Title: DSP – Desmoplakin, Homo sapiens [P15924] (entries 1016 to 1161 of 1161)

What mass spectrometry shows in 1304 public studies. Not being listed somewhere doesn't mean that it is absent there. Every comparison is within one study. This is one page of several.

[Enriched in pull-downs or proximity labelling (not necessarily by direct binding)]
* YAP1 antibody IP in parental cells vs YAP1 antibody IP in YAP1 knockout cells [endogenous immunopurifications from human HEK293A cells]: 2.9× (n=3)
* HA-ACKR3 pull-down vs empty plasmid mock pull-down [anti-HA pull-downs from human HEK293T cells transiently transfected with plasmid]: 6.3× (n=3)
* BirA*-LSD1 pull-down vs BirA*-NLS [streptavidin pull-downs from human HEK293T cells transiently expressing BirA* fusion proteins]: 3.1× (n=3)
* HDAC1-BirA* pull-down vs BirA*-NLS [streptavidin pull-downs from human HEK293T cells transiently expressing BirA* fusion proteins]: 2.8× (n=3)
* BirA*-CoREST1 pull-down vs BirA*-NLS [streptavidin pull-downs from human HEK293T cells transiently expressing BirA* fusion proteins]: 2.7× (n=3)
* BirA*-PHF21A pull-down vs BirA*-NLS [streptavidin pull-downs from human HEK293T cells transiently expressing BirA* fusion proteins]: 4.4× (n=3)
* TurboID-FOXN4 pull-down vs TurboID alone [streptavidin pull-downs from human 293T cells expressing TurboID]: 12× (n=3)
* HA-NS1 (F103/M106, G184) pull-down vs untransfected control [anti-HA pull-downs from human HEK293T cells]: 5.5× (n=4)
* wild-type TTP-APEX2 pull-down vs GFP-APEX2 control [streptavidin pull-downs of APEX2-labelled proteins from doxycycline-induced human HEK293T cells expressing APEX2 fusion constructs]: 2.2× (n=3)
* FICD-FLAG pull-down vs untagged FICD control [anti-FLAG pull-downs from human HEK293T cells co-expressing FICD and PLD3]: 2.6× (n=3)
* p53 pull-down vs IgG control, in starvation medium [anti-p53 (DO1) RIME pull-downs from nuclei of human HepG2 cells]: 9.8× (n=3)
* FLAG-AXL pull-down vs empty vector pull-down [anti-FLAG pull-downs from human HKE3 cells]: 7.5× (n=6)
* FLAG-HCK pull-down vs empty vector pull-down [anti-FLAG pull-downs from human HKE3 cells]: 2.5× (n=6)
* His-VHHp62 pull-down vs beads without VHHp62 [anti-His magnetic bead pull-downs from lysates of human Huh7 cells]: 3.4× (n=3)
* WSC tandem affinity purification vs control purification [FLAG-PC tandem affinity purifications from human MCF10A cells expressing FLAG-GFP PPP2R1A]: quantified only in WSC purification (n=2)
* NDP52 IP vs control IP, both irradiated [human Group 3 medulloblastoma cells]: 3× (n=3)
* miniTurbo-mCherry-p62 proximity labelling vs mCherry-p62 without miniTurbo [streptavidin pull-downs of biotinylated proteins from human RPE1 cells stably expressing mCherry-p62]: 3.1× (n=4)
* APEX2-ULK1-K46I vs APEX2 alone, both tethered to mitochondria [APEX2 proximity-labelling streptavidin pull-downs from human U2OS Flp-In T-REx cells expressing mitochondria-anchored FRB-FIS1]: 3.4× (n=3)

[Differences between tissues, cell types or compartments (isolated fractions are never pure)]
* late vs early endosomes, infected without amphotericin B [Homo sapiens A549 cells]: 1.6× higher (n=3)
* adipocyte-fraction EVs vs stromal vascular fraction EVs [Homo sapiens extracellular vesicles]: 6.8× lower (n=11)
* anion exchange late peak vs protein extract [guanidine-HCl extracts of thoracic aortic aneurysm tissue from patients]: 45× higher (n=4)
* EV-rich SEC fraction vs bulk protein SEC fraction [Homo sapiens ascites]: 9.2× higher (n=12)
* nucleus vs cytosol, resting cells [Homo sapiens CD4+ T cells]: 2.2× higher (n=3)
* isolated cerebral vessels vs bulk cortical tissue [cortical brain tissue of healthy adult humans]: 5× higher (n=4)
* nucleus vs cytoplasm in mock-infected cells [Homo sapiens cultured cells]: 39× higher (n=4)
* cultured fibroblasts vs cultured keratinocytes [Homo sapiens]: 12× lower (n=5)
* exomeres vs extracellular vesicle pellet, 3D culture [conditioned medium of human DiFi colorectal cancer cells]: 5.4× lower (n=3)
* fibroblastic foci vs IPF alveoli [laser-capture microdissected formalin-fixed lung tissue from humans]: 2.9× lower (n=12)
* nuclear vs cytoplasmic fraction, mock-infected [Homo sapiens foreskin fibroblasts]: 2.3× higher (n=3)
* nuclear fraction vs cytoplasmic fraction [Homo sapiens HEK293F cells]: 2.6× higher (n=4)
* hepatic stellate cells vs hepatocytes [Homo sapiens]: 7.1× lower (n=3)
* HepG2 cells vs PH5CH hepatocytes [Homo sapiens]: 57× higher (n=3)
* HLE cells vs PH5CH hepatocytes [Homo sapiens]: 2.8× higher (n=3)
* HT-29 cells vs iPSCs [Homo sapiens]: 3× higher (n=3)
* HUVECs vs iPSCs [Homo sapiens]: 2.4× lower (n=3)
* KURAMOCHI vs OVSAHO cells [Homo sapiens]: 2.5× higher (n=6)
* KURAMOCHI vs CAOV3 cells [Homo sapiens]: 2× higher (n=6)
* liver sinusoidal endothelial cells vs hepatocytes [Homo sapiens]: 15× lower (n=3)
* extracellular vesicle fraction vs soluble factor fraction [serum-free conditioned medium of human MRC5 lung fibroblasts]: 22× higher (n=5)
* islets vs exocrine tissue, non-pregnant [Homo sapiens]: 1.6× lower (n=6)
* stroma vs tumor epithelium [Homo sapiens]: 2.4× lower (n=15)
* PC3 vs 22RV1 cells, both vehicle controls in full medium [Homo sapiens]: 19× lower (n=2)
* large EVs vs small EVs, both from non-demented controls [Homo sapiens prefrontal cortex]: 8.3× lower (n=3, technical repeats)
* RKO cells vs iPSCs [Homo sapiens]: 4.5× lower (n=3)
* SCC-25 cells vs HSC-6 cells [Homo sapiens]: 2.2× higher (n=3)
* skull vs pelvis [Homo sapiens]: 4× higher (n=15)
* skull vs vertebra [Homo sapiens]: 1.8× higher (n=15)
* tumor cell compartment vs stroma compartment, primary tumor [Homo sapiens]: 6.6× higher (n=12)
* small extracellular vesicles vs cell lysate [human SW480 colorectal cancer cells]: 8.2× lower (n=3)
* large extracellular vesicles vs cell lysate [human SW480 colorectal cancer cells]: 2.9× lower (n=3)
* small extracellular vesicles vs cell lysate [human SW620 colorectal cancer cells]: 3.9× lower (n=3)
* large extracellular vesicles vs cell lysate [human SW620 colorectal cancer cells]: 2.5× lower (n=3)
* small membrane-bound remnants vs cell lysate [human SW620 colorectal cancer cells]: 1.5× lower (n=3)
* fibroblast-like synoviocytes vs mesenchymal stromal cells [Homo sapiens]: 5.8× lower (n=5)
* type 2 vs type 1 fibres, before training [Homo sapiens]: 2.6× lower (n=4)

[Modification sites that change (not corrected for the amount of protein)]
* K1323 acetylation (P15924): HDAC3 knockout with catalytically inactive HDAC3 vs wild type [human HAP1 cells]: 1.5× lower (n=3)
* K1700 ubiquitylation (GlyGly on lysine) (P15924): atrial fibrillation vs sinus rhythm [left atrial appendage tissue of patients undergoing cardiac valve surgery]: 3.5× higher (n=3)
* K2317 ubiquitylation (GlyGly on lysine) (P15924): atrial fibrillation vs sinus rhythm [left atrial appendage tissue of patients undergoing cardiac valve surgery]: 1.9× lower (n=3)
* K2451 acetylation (P15924): KANSL2 knockout vs wild type [human JJN3 multiple myeloma cells]: 1.5× lower (n=4)
* K2523 ubiquitylation (GlyGly on lysine) (P15924): atrial fibrillation vs sinus rhythm [left atrial appendage tissue of patients undergoing cardiac valve surgery]: 1.9× lower (n=3)
* K2542 ubiquitylation (GlyGly on lysine) (P15924): atrial fibrillation vs sinus rhythm [left atrial appendage tissue of patients undergoing cardiac valve surgery]: 1.8× lower (n=3)
* K2786 ubiquitylation (GlyGly on lysine) (P15924): atrial fibrillation vs sinus rhythm [left atrial appendage tissue of patients undergoing cardiac valve surgery]: 1.7× lower (n=3)
* K821 acetylation (P15924): HDAC3 knockout with catalytically inactive HDAC3 vs wild type [human HAP1 cells]: 1.5× lower (n=3)
* S104 phosphorylation (P15924): 10% serum (10 min) vs untreated [human DLD-1 cells]: 5.8× higher (n=4)
* S1127 phosphorylation (P15924): MRTX1257 (24 h) vs DMSO [human NCI-H358 lung cancer cells]: 1.3× lower (n=4)
* S1127 phosphorylation (P15924): monkeypox virus infection (12 h) vs mock [human foreskin fibroblast HFF-1 cells]: 2.4× higher (n=5)
* S1127 phosphorylation (P15924): monkeypox virus infection (24 h) vs mock [human foreskin fibroblast HFF-1 cells]: 3.3× higher (n=5)
* S1127 phosphorylation (P15924): USP7 inhibitor (2 h) vs untreated [human retinal pigment epithelial cells]: 2.7× higher (n=3)
* S1127 phosphorylation (P15924): USP7 inhibitor (4 h) vs untreated [human retinal pigment epithelial cells]: 3.2× higher (n=2)
* S1127 phosphorylation (P15924): MRTX1257 (24 h) vs DMSO [human SW837 colorectal cancer cells]: 1.5× lower (n=4)
* S1127 phosphorylation (P15924): MRTX1257 (72 h) vs DMSO [human SW837 colorectal cancer cells]: 2.9× lower (n=4)
* S165 phosphorylation (P15924): RICTOR shRNA vs scrambled shRNA, both not irradiated [human ACHN kidney cancer cells with RICTOR shRNA vs human ACHN kidney cancer cells with scrambled shRNA]: 29× lower (n=4)
* S165 and/or S166 phosphorylation (P15924): 2 µM rosiglitazone vs solvent control [differentiated human SGBS adipocytes at day 12]: 7.1× lower (n=4)
* S1658 phosphorylation (P15924): Salmonella infection (30 min) vs uninfected [human HCT116 cells]: 1.6× higher (n=3)
* S1658 phosphorylation (P15924): LB-100 (4 µM, 12 h) vs untreated [human SW-480 colorectal adenocarcinoma cells]: 2× higher (n=4)
* S1708 phosphorylation (P15924): USP7 inhibitor (2 h) vs untreated [human retinal pigment epithelial cells]: 1.3× higher (n=3)
* S1708 phosphorylation (P15924): USP7 inhibitor (4 h) vs untreated [human retinal pigment epithelial cells]: 1.5× higher (n=2)
* S1708 phosphorylation (P15924): okadaic acid vs untreated [human retinal pigment epithelial cells]: 1.4× higher (n=3)
* S176 phosphorylation (P15924): LB-100 (4 µM, 12 h) vs untreated [human SW-480 colorectal adenocarcinoma cells]: 2× higher (n=4)
* S2 phosphorylation (P15924): cisplatin for 24 h vs untreated, V5-CT45 cells [human OVCAR5 ovarian cancer cells]: quantified only in CT45 cisplatin 24h (n=4)
* S2024 phosphorylation (P15924): vvDD-IL2 vaccinia virus infection vs mock [human PANC-1 pancreatic carcinoma cells]: 1.5× lower (n=4)
* S2024 phosphorylation (P15924): 8 days vs 0 min of differentiation [human pluripotent stem cells differentiating into cerebral organoids]: 1.5× lower (n=4)
* S22 phosphorylation (P15924): CT45 siRNA vs control siRNA, carboplatin [human 59M ovarian cancer cells]: 2.2× lower (n=4)
* S22 phosphorylation (P15924): MRTX1257 (24 h) vs DMSO [human NCI-H358 lung cancer cells]: 1.5× higher (n=4)
* S22 phosphorylation (P15924): MRTX1257 (72 h) vs DMSO [human NCI-H358 lung cancer cells]: 1.4× higher (n=4)
* S22 phosphorylation (P15924): 18 nM carfilzomib (24 h) vs DMSO [human MM.1S multiple myeloma cells]: 5.5× lower (n=3)
* S22 phosphorylation (P15924): lapatinib (24 h) vs DMSO [human OE19 oesophageal adenocarcinoma cells]: 2.3× higher (n=3)
* S22 phosphorylation (P15924): vvDD-IL2 vaccinia virus infection vs mock [human PANC-1 pancreatic carcinoma cells]: 1.9× lower (n=4)
* S22 phosphorylation (P15924): USP7 inhibitor (4 h) vs untreated [human retinal pigment epithelial cells]: 2.1× higher (n=2)
* S22 phosphorylation (P15924): okadaic acid vs untreated [human retinal pigment epithelial cells]: 1.9× higher (n=3)
* S22 phosphorylation (P15924): DYRK1B-SFB overexpression (doxycycline, 36 h) vs DYRK1B control line [human RPE1 epithelial cells]: 4.1× higher (n=2)
* S22 phosphorylation (P15924): DYRK1A(WT)-SFB overexpression vs parental [human RPE-1 retinal pigment epithelial cells]: 5× higher (n=4)
* S22 phosphorylation (P15924): kinase-dead DYRK1A(K188R)-SFB vs wild-type DYRK1A-SFB overexpression [human RPE-1 retinal pigment epithelial cells]: 8.1× lower (n=4)
* S22 phosphorylation (P15924): 4 days vs 0 min of differentiation [human pluripotent stem cells differentiating into cerebral organoids]: 1.7× lower (n=4)
* S22 phosphorylation (P15924): 8 days vs 0 min of differentiation [human pluripotent stem cells differentiating into cerebral organoids]: 1.8× lower (n=4)
* S2202 phosphorylation (P15924): 10% serum (10 min) vs untreated [human DLD-1 cells]: 23× higher (n=4)
* S2207 phosphorylation (P15924): LB-100 (4 µM, 12 h) vs untreated [human SW-480 colorectal adenocarcinoma cells]: 3.1× higher (n=4)
* S2207 phosphorylation (P15924): MRTX1257 (24 h) vs DMSO [human SW837 colorectal cancer cells]: 1.3× higher (n=4)
* S2207 phosphorylation (P15924): MRTX1257 (72 h) vs DMSO [human SW837 colorectal cancer cells]: 1.7× higher (n=4)
* S2209 phosphorylation (P15924): hypoxia and glucose deprivation vs normoxia and glucose-replete [human 5637 bladder cancer cells]: 3.8× lower (n=3)
* S2209 phosphorylation (P15924): HBSS starvation (1 h) vs fed DMEM [human A549 cells]: 2.2× higher (n=6)
* S2209 phosphorylation (P15924): nifedipine vs DMSO control [human cardiac organoids derived from pluripotent stem cells in culture]: 2.7× lower (n=4)
* S2209 phosphorylation (P15924): 10% serum (10 min) vs untreated [human HaCaT cells]: 2.3× higher (n=4)
* S2209 phosphorylation (P15924): PIM3 overexpression vs control [human liver cancer cells]: 2.2× higher (n=3)
* S2209 phosphorylation (P15924): 10% serum (10 min) vs untreated [human ML-1 cells]: 3.3× higher (n=4)
* S2209 phosphorylation (P15924): cisplatin for 24 h vs untreated, V5 control cells [human OVCAR5 ovarian cancer cells]: 2.1× lower (n=4)
* S2209 phosphorylation (P15924): cisplatin for 24 h vs untreated, V5-CT45 cells [human OVCAR5 ovarian cancer cells]: 2.4× lower (n=4)
* S2209 phosphorylation (P15924): differentiated adipocytes (solvent) vs preadipocytes [differentiated human SGBS adipocytes at day 12 vs human SGBS preadipocytes]: 5.1× lower (n=4)
* S2209 phosphorylation (P15924): MRTX1257 (24 h) vs DMSO [human SW837 colorectal cancer cells]: 1.4× higher (n=4)
* S2209 phosphorylation (P15924): MRTX1257 (72 h) vs DMSO [human SW837 colorectal cancer cells]: 1.7× higher (n=4)
* S2456 phosphorylation (P15924): vvDD-IL2 vaccinia virus infection vs mock [human PANC-1 pancreatic carcinoma cells]: 1.5× higher (n=4)
* S2551 phosphorylation (P15924): 10% serum (10 min) vs untreated [human DLD-1 cells]: 65× higher (n=4)
* S2551 phosphorylation (P15924): 10% serum (10 min) vs untreated [human HaCaT cells]: 25× higher (n=4)
* S2589 phosphorylation (P15924): 10% serum (10 min) vs untreated [human HaCaT cells]: 4.9× higher (n=4)
* S2591 phosphorylation (P15924): 10% serum (10 min) vs untreated [human HaCaT cells]: 7.9× lower (n=4)
* S2606 phosphorylation (P15924): MRTX1257 (72 h) vs DMSO [human SW837 colorectal cancer cells]: 2.6× higher (n=4)
* S2606 phosphorylation (P15924): ETC-159 (56 h) vs vehicle [orthotopic xenograft tumours of human HPAF-II pancreatic cancer cells in NSG mice]: 2× higher (n=5)
* S2607 phosphorylation (P15924): cisplatin for 24 h vs untreated, V5 control cells [human OVCAR5 ovarian cancer cells]: 5.6× higher (n=4)
* S2607 phosphorylation (P15924): cisplatin for 24 h vs untreated, V5-CT45 cells [human OVCAR5 ovarian cancer cells]: 7.9× higher (n=4)
* S2608 phosphorylation (P15924): 10% serum (10 min) vs untreated [human DLD-1 cells]: 63× lower (n=4)
* S2608 phosphorylation (P15924): brigatinib (2.5 µM, 24 h) vs untreated [human OVCAR-8 ovarian cancer cells]: 4× lower (n=3)
* S2608 phosphorylation (P15924): okadaic acid vs untreated [human retinal pigment epithelial cells]: 4.7× lower (n=3)
* S2608 phosphorylation (P15924): ETC-159 (56 h) vs vehicle [orthotopic xenograft tumours of human HPAF-II pancreatic cancer cells in NSG mice]: 1.8× higher (n=5)
* S2815 phosphorylation (P15924): 10% serum (10 min) vs untreated [human DLD-1 cells]: 1.6× higher (n=4)
* S2815 phosphorylation (P15924): 10% serum (10 min) vs untreated [human HaCaT cells]: 16× higher (n=4)
* S2820 and/or S2821 phosphorylation (P15924): 2 µM rosiglitazone vs solvent control [differentiated human SGBS adipocytes at day 12]: 2.9× lower (n=4)
* S2821 phosphorylation (P15924): MRTX1257 (24 h) vs DMSO [human NCI-H358 lung cancer cells]: 1.3× higher (n=4)
* S2821 phosphorylation (P15924): Salmonella infection (30 min) vs uninfected [human HCT116 cells]: 1.6× lower (n=3)
* S2821 phosphorylation (P15924): advanced heart failure vs non-failing control [left ventricle myocardium of adult humans]: 2.6× lower (n=8)
* S2821 phosphorylation (P15924): 10% serum (10 min) vs untreated [human MIA PaCa-2 cells]: 2.3× lower (n=4)
* S2821 phosphorylation (P15924): 10% serum (10 min) vs untreated [human ML-1 cells]: 1.9× lower (n=4)
* S2821 phosphorylation (P15924): cisplatin for 24 h vs untreated, V5 control cells [human OVCAR5 ovarian cancer cells]: 2.3× higher (n=4)
* S2821 phosphorylation (P15924): USP7 inhibitor (2 h) vs untreated [human retinal pigment epithelial cells]: 1.3× higher (n=3)
* S2821 phosphorylation (P15924): USP7 inhibitor (4 h) vs untreated [human retinal pigment epithelial cells]: 1.7× higher (n=2)
* S2821 phosphorylation (P15924): MRTX1257 (72 h) vs DMSO [human SW837 colorectal cancer cells]: 2.1× higher (n=4)
* S2825 phosphorylation (P15924): RICTOR shRNA vs scrambled shRNA, both after ionizing irradiation [human ACHN kidney cancer cells with RICTOR shRNA vs human ACHN kidney cancer cells with scrambled shRNA]: 20× higher (n=4)
* S2825 phosphorylation (P15924): MRTX1257 (24 h) vs DMSO [human NCI-H358 lung cancer cells]: 1.4× higher (n=4)
* S2825 phosphorylation (P15924): tamoxifen-resistant (TAMR) vs parental, both serum-starved and unstimulated [human MCF7 breast cancer cells]: 3.5× lower (n=3)
* S2825 phosphorylation (P15924): cisplatin for 24 h vs untreated, V5 control cells [human OVCAR5 ovarian cancer cells]: 1.7× higher (n=4)
* S2825 phosphorylation (P15924): 2 µM rosiglitazone vs solvent control [differentiated human SGBS adipocytes at day 12]: 3.1× lower (n=4)
* S2825 phosphorylation (P15924): MRTX1257 (72 h) vs DMSO [human SW837 colorectal cancer cells]: 2.1× higher (n=4)
* S2849 phosphorylation (P15924): 10% serum (10 min) vs untreated [human ML-1 cells]: 2.1× lower (n=4)
* S32 phosphorylation (P15924): 10% serum (10 min) vs untreated [human HaCaT cells]: 250× higher (n=4)
* S7 phosphorylation (P15924): mavacamten vs DMSO control [human cardiac organoids derived from pluripotent stem cells in culture]: 6.7× higher (n=4)
* Y172 phosphorylation (P15924): regorafenib, selumetinib, vemurafenib and GDC-0994 combination vs vehicle [human SW620 colorectal carcinoma cells]: 1.7× higher (n=2)
* Y56 phosphorylation (P15924): regorafenib, selumetinib, vemurafenib and GDC-0994 combination vs vehicle [human SW620 colorectal carcinoma cells]: 2.2× higher (n=2)